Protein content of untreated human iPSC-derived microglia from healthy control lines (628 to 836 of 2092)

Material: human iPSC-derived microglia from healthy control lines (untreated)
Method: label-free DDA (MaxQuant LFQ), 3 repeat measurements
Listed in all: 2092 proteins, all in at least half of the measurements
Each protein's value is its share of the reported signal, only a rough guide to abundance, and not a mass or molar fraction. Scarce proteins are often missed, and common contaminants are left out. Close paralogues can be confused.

628. Pericentrin (PCNT); 270 ppm, found in 2 of 3
629. Coatomer subunit alpha (COPA); 270 ppm
630. Large ribosomal subunit protein eL27 (RPL27); 270 ppm
631. 3-hydroxyacyl-CoA dehydrogenase type-2 (HSD17B10); 270 ppm
632. Perilipin-2 (PLIN2); 260 ppm
633. Acyl-protein thioesterase 2 (LYPLA2); 260 ppm
634. Valine--tRNA ligase (VARS1); 260 ppm
635. MICOS complex subunit MIC19 (CHCHD3); 260 ppm
636. Ubiquitin carboxyl-terminal hydrolase isozyme L3 (UCHL3); 260 ppm
637. Protein ERGIC-53 (LMAN1); 260 ppm
638. Growth factor receptor-bound protein 2 (GRB2); 260 ppm
639. Alpha-soluble NSF attachment protein (NAPA); 260 ppm
640. Poly(rC)-binding protein 2 (PCBP2); 260 ppm
641. Protein Niban 1 (NIBAN1); 260 ppm
642. Glutathione reductase, mitochondrial (GSR); 260 ppm
643. Dihydropteridine reductase (QDPR); 260 ppm
644. Ribosome-binding protein 1 (RRBP1); 260 ppm
645. Neutrophil cytosol factor 2 (NCF2); 260 ppm
646. Neutrophil cytosol factor 4 (NCF4); 260 ppm
647. Hydroxysteroid dehydrogenase-like protein 2 (HSDL2); 260 ppm
648. Activated RNA polymerase II transcriptional coactivator p15 (SUB1); 260 ppm
649. Dual specificity protein phosphatase 3 (DUSP3); 260 ppm
650. Alpha-aminoadipic semialdehyde dehydrogenase (ALDH7A1); 260 ppm
651. 14-3-3 protein eta (YWHAH); 260 ppm
652. Eukaryotic translation initiation factor 1 (EIF1/EIF1B); 260 ppm
653. Enoyl-CoA delta isomerase 1, mitochondrial (ECI1); 260 ppm
654. Large ribosomal subunit protein eL20 (RPL18A); 260 ppm
655. 5-hydroxymethyl-dUMP N-hydrolase (DNPH1); 260 ppm
656. Protein phosphatase 3 catalytic subunit alpha (PPP3CA); 260 ppm
657. Lysozyme C (LYZ); 260 ppm
658. Serine/threonine-protein kinase PAK 2 (PAK2); 250 ppm
659. Thioredoxin domain-containing protein 5 (TXNDC5); 250 ppm
660. Tubulin alpha-1C chain (TUBA1C); 250 ppm
661. Ras-related protein Rab-2A (RAB2A); 250 ppm
662. NADH dehydrogenase [ubiquinone] 1 alpha subcomplex subunit 3 (NDUFA3); 250 ppm
663. Pyruvate dehydrogenase E1 component subunit alpha, somatic form, mitochondrial (PDHA1); 250 ppm
664. Protein S100-A10 (S100A10); 250 ppm
665. Probable ATP-dependent RNA helicase DDX17 (DDX17); 250 ppm
666. Serine/threonine-protein phosphatase PP1-alpha catalytic subunit (PPP1CA/PPP1CC); 250 ppm
667. Charged multivesicular body protein 4b (CHMP4B); 250 ppm
668. Protein SEC13 homolog (SEC13); 250 ppm
669. AP-2 complex subunit alpha-2 (AP2A2); 250 ppm
670. Membrane-associated progesterone receptor component 1 (PGRMC1); 250 ppm
671. CDGSH iron-sulfur domain-containing protein 2 (CISD2); 250 ppm
672. SERPINE1 mRNA-binding protein 1 (SERBP1); 250 ppm
673. Heterogeneous nuclear ribonucleoprotein A/B (HNRNPAB); 250 ppm
674. Dolichyl-diphosphooligosaccharide--protein glycosyltransferase 48 kDa subunit (DDOST); 250 ppm
675. Keratin, type II cytoskeletal 8 (KRT8); 250 ppm
676. Apolipoprotein E (APOE); 250 ppm
677. T-complex protein 1 subunit alpha (TCP1); 240 ppm
678. Proteasome subunit alpha type-6 (PSMA6); 240 ppm
679. Vesicle-associated membrane protein 8 (VAMP8); 240 ppm
680. Mitochondrial carnitine/acylcarnitine carrier protein (SLC25A20); 240 ppm
681. Dihydrolipoyllysine-residue acetyltransferase component of pyruvate dehydrogenase complex, mitochondrial (DLAT); 240 ppm
682. Large ribosomal subunit protein uL29 (RPL35); 240 ppm
683. ADP-sugar pyrophosphatase (NUDT5); 240 ppm
684. Sarcoplasmic/endoplasmic reticulum calcium ATPase 2 (ATP2A2); 240 ppm
685. Tensin-3 (TNS3); 240 ppm
686. Acyl carrier protein, mitochondrial (NDUFAB1); 240 ppm
687. Microtubule-associated protein RP/EB family member 1 (MAPRE1); 240 ppm
688. Large ribosomal subunit protein eL38 (RPL38); 240 ppm
689. Heme oxygenase 1 (HMOX1); 240 ppm
690. Ubiquitin-like modifier-activating enzyme ATG7 (ATG7); 240 ppm
691. Proliferation-associated protein 2G4 (PA2G4); 240 ppm
692. Beta-arrestin-1 (ARRB1); 240 ppm
693. Alpha-N-acetylglucosaminidase (NAGLU); 240 ppm
694. DnaJ homolog subfamily C member 5 (DNAJC5); 240 ppm
695. Heterogeneous nuclear ribonucleoprotein Q (SYNCRIP); 230 ppm
696. 26S proteasome regulatory subunit 7 (PSMC2); 230 ppm
697. Small ribosomal subunit protein uS4 (RPS9); 230 ppm
698. Enhancer of rudimentary homolog (ERH); 230 ppm
699. Eukaryotic translation initiation factor 3 subunit B (EIF3B); 230 ppm
700. Transcription factor BTF3 homolog 4 (BTF3L4); 230 ppm
701. Lysophosphatidylserine lipase ABHD12 (ABHD12); 230 ppm
702. CD180 antigen (CD180); 230 ppm
703. X-ray repair cross-complementing protein 6 (XRCC6); 230 ppm
704. Dehydrogenase/reductase SDR family member 7 (DHRS7); 230 ppm
705. Coatomer subunit zeta-1 (COPZ1); 230 ppm
706. Proteasome activator complex subunit 2 (PSME2); 230 ppm
707. NADH-ubiquinone oxidoreductase 75 kDa subunit, mitochondrial (NDUFS1); 230 ppm
708. Signal transducer and activator of transcription 1-alpha/beta (STAT1); 230 ppm
709. TATA-binding protein-associated factor 2N (TAF15); 230 ppm
710. Coronin-7 (CORO7); 230 ppm
711. Low affinity immunoglobulin gamma Fc region receptor II-a (FCGR2A); 230 ppm
712. Large ribosomal subunit protein uL24 (RPL26/RPL26L1); 230 ppm
713. Adhesion G protein-coupled receptor E5 (ADGRE5); 230 ppm
714. CD63 antigen (CD63); 220 ppm
715. Bifunctional glutamate/proline--tRNA ligase (EPRS1); 220 ppm
716. UDP-glucose 4-epimerase (GALE); 220 ppm
717. Cytochrome c oxidase subunit 6C (COX6C); 220 ppm
718. Large ribosomal subunit protein uL13 (RPL13A); 220 ppm
719. Amino acid transporter heavy chain SLC3A2 (SLC3A2); 220 ppm
720. Equilibrative nucleoside transporter 1 (SLC29A1); 220 ppm
721. 26S proteasome regulatory subunit 6A (PSMC3); 220 ppm
722. Persulfide dioxygenase ETHE1, mitochondrial (ETHE1); 220 ppm
723. Cytochrome b-c1 complex subunit Rieske, mitochondrial (UQCRFS1/UQCRFS1P1); 220 ppm
724. Protein-L-isoaspartate(D-aspartate) O-methyltransferase (PCMT1); 220 ppm
725. Cytosolic Fe-S cluster assembly factor NUBP1 (NUBP1); 220 ppm
726. Cytoplasmic FMR1-interacting protein 1 (CYFIP1); 220 ppm
727. Calpastatin (CAST); 220 ppm
728. Ethylmalonyl-CoA decarboxylase (ECHDC1); 220 ppm
729. Succinate dehydrogenase [ubiquinone] flavoprotein subunit, mitochondrial (SDHA); 220 ppm
730. Very-long-chain 3-oxoacyl-CoA reductase (HSD17B12); 220 ppm
731. 26S proteasome non-ATPase regulatory subunit 7 (PSMD7); 220 ppm
732. Laminin subunit gamma-1 (LAMC1); 220 ppm
733. Thioredoxin domain-containing protein 17 (TXNDC17); 220 ppm
734. N-sulphoglucosamine sulphohydrolase (SGSH); 220 ppm
735. Calpain-1 catalytic subunit (CAPN1); 220 ppm
736. Prenylcysteine oxidase 1 (PCYOX1); 220 ppm
737. Enolase-phosphatase E1 (ENOPH1); 220 ppm
738. Dynactin subunit 1 (DCTN1); 220 ppm
739. Protein VAC14 homolog (VAC14); 220 ppm
740. Hexokinase-1 (HK1); 210 ppm
741. Chromatin target of PRMT1 protein (CHTOP); 210 ppm
742. Large ribosomal subunit protein eL34 (RPL34); 210 ppm
743. Signal peptidase complex subunit 2 (SPCS2); 210 ppm
744. Heterogeneous nuclear ribonucleoprotein U-like protein 2 (HNRNPUL2); 210 ppm
745. Vacuolar protein sorting-associated protein 26A (VPS26A); 210 ppm
746. Platelet glycoprotein 4 (CD36); 210 ppm
747. Low molecular weight phosphotyrosine protein phosphatase (ACP1); 210 ppm
748. Thromboxane-A synthase (TBXAS1); 210 ppm
749. Ragulator complex protein LAMTOR2 (LAMTOR2); 210 ppm
750. BH3-interacting domain death agonist (BID); 210 ppm
751. rRNA 2'-O-methyltransferase fibrillarin (FBL); 210 ppm
752. Tumor necrosis factor receptor superfamily member 5 (CD40); 210 ppm
753. Hexokinase-3 (HK3); 210 ppm
754. Leucine-rich repeat-containing protein 59 (LRRC59); 210 ppm
755. Transmembrane emp24 domain-containing protein 9 (TMED9); 210 ppm
756. Basigin (BSG); 210 ppm
757. Serine hydroxymethyltransferase, mitochondrial (SHMT2); 210 ppm
758. Rab GDP dissociation inhibitor alpha (GDI1); 210 ppm
759. Bis(monoacylglycero)phosphate synthase CLN5 (CLN5); 210 ppm
760. 3-ketoacyl-CoA thiolase, peroxisomal (ACAA1); 210 ppm
761. Laminin subunit beta-1 (LAMB1); 210 ppm
762. 26S proteasome regulatory subunit 6B (PSMC4); 210 ppm
763. Synaptosomal-associated protein 23 (SNAP23); 200 ppm
764. 26S proteasome regulatory subunit 10B (PSMC6); 200 ppm
765. Caspase-1 (CASP1); 200 ppm
766. PITH domain-containing protein 1 (PITHD1); 200 ppm
767. RNA-binding motif protein, X chromosome (RBMX/RBMXL1); 200 ppm
768. Adenosine deaminase (ADA); 200 ppm
769. Keratin, type I cytoskeletal 18 (KRT18); 200 ppm
770. Unconventional myosin-XVIIIa (MYO18A); 200 ppm
771. NADPH--cytochrome P450 reductase (POR); 200 ppm
772. V-type proton ATPase subunit d 2 (ATP6V0D2); 200 ppm
773. DnaJ homolog subfamily B member 11 (DNAJB11); 200 ppm
774. Platelet-activating factor acetylhydrolase IB subunit alpha2 (PAFAH1B2); 200 ppm
775. Glycine--tRNA ligase (GARS1); 200 ppm
776. Acetyl-CoA acetyltransferase, cytosolic (ACAT2); 200 ppm
777. Protein DOP1B (DOP1B); 200 ppm
778. S-adenosylmethionine synthase isoform type-2 (MAT2A); 200 ppm
779. N-acetylgalactosamine-6-sulfatase (GALNS); 200 ppm
780. ATP synthase F(0) complex subunit k, mitochondrial (ATP5MK); 200 ppm
781. Vesicle-fusing ATPase (NSF); 200 ppm
782. Beta-mannosidase (MANBA); 200 ppm
783. Retinoid-inducible serine carboxypeptidase (SCPEP1); 200 ppm
784. ADP-dependent glucokinase (ADPGK); 200 ppm
785. NAD(P) transhydrogenase, mitochondrial (NNT); 200 ppm
786. NADH dehydrogenase [ubiquinone] 1 beta subcomplex subunit 10 (NDUFB10); 200 ppm
787. Calcyclin-binding protein (CACYBP); 200 ppm
788. Aflatoxin B1 aldehyde reductase member 2 (AKR7A2); 200 ppm
789. Leukocyte surface antigen CD47 (CD47); 200 ppm
790. Bifunctional purine biosynthesis protein ATIC (ATIC); 200 ppm
791. Dynamin-2 (DNM2); 200 ppm
792. Prostaglandin reductase 1 (PTGR1); 200 ppm
793. Serpin H1 (SERPINH1); 200 ppm
794. Sorting nexin-27 (SNX27); 190 ppm
795. Serine/threonine-protein phosphatase CPPED1 (CPPED1); 190 ppm
796. Inosine triphosphate pyrophosphatase (ITPA); 190 ppm
797. Matrin-3 (MATR3); 190 ppm
798. D-dopachrome decarboxylase (DDT/DDTL); 190 ppm
799. Isoleucine--tRNA ligase, mitochondrial (IARS2); 190 ppm
800. Sterol carrier protein 2 (SCP2); 190 ppm
801. Thioredoxin, mitochondrial (TXN2); 190 ppm
802. Metaxin-2 (MTX2); 190 ppm
803. Major vault protein (MVP); 190 ppm
804. Signal recognition particle 14 kDa protein (SRP14); 190 ppm
805. Integrin beta-1 (ITGB1); 190 ppm
806. Interleukin enhancer-binding factor 3 (ILF3); 190 ppm
807. ATP-dependent RNA helicase DDX3X (DDX3X); 190 ppm
808. Lon protease homolog, mitochondrial (LONP1); 190 ppm
809. 26S proteasome non-ATPase regulatory subunit 4 (PSMD4); 190 ppm
810. Nicotinate-nucleotide pyrophosphorylase [carboxylating] (QPRT); 190 ppm
811. Guanine nucleotide-binding protein G(I)/G(S)/G(O) subunit gamma-12 (GNG12); 190 ppm
812. X-ray repair cross-complementing protein 5 (XRCC5); 190 ppm
813. Myoferlin (MYOF); 190 ppm
814. Cytoplasmic dynein 1 heavy chain 1 (DYNC1H1); 190 ppm
815. Thioredoxin domain-containing protein 12 (TXNDC12); 190 ppm
816. Pyruvate carboxylase, mitochondrial (PC); 190 ppm
817. Aldehyde dehydrogenase family 16 member A1 (ALDH16A1); 190 ppm
818. Large ribosomal subunit protein eL32 (RPL32); 190 ppm
819. 26S proteasome regulatory subunit 4 (PSMC1); 190 ppm
820. Heat shock protein 105 kDa (HSPH1); 190 ppm
821. Isocitrate dehydrogenase [NAD] subunit alpha, mitochondrial (IDH3A); 190 ppm
822. Ubiquitin carboxyl-terminal hydrolase 14 (USP14); 190 ppm
823. NADH dehydrogenase [ubiquinone] 1 beta subcomplex subunit 9 (NDUFB9); 190 ppm
824. Vesicular integral-membrane protein VIP36 (LMAN2); 190 ppm
825. Serine/arginine-rich splicing factor 7 (SRSF7); 190 ppm
826. Integrin alpha-M (ITGAM); 180 ppm
827. Adenylate kinase isoenzyme 1 (AK1); 180 ppm
828. Tubulin-specific chaperone A (TBCA); 180 ppm
829. Destrin (DSTN); 180 ppm
830. Acidic leucine-rich nuclear phosphoprotein 32 family member B (ANP32B); 180 ppm
831. Glycogenin-1 (GYG1); 180 ppm
832. GTP:AMP phosphotransferase AK3, mitochondrial (AK3); 180 ppm
833. Peroxiredoxin-like 2A (PRXL2A); 180 ppm
834. Ras-related protein Ral-A (RALA); 180 ppm
835. FK506-binding protein 15 (FKBP15); 180 ppm
836. Actin nucleation-promoting factor WAS (WAS); 180 ppm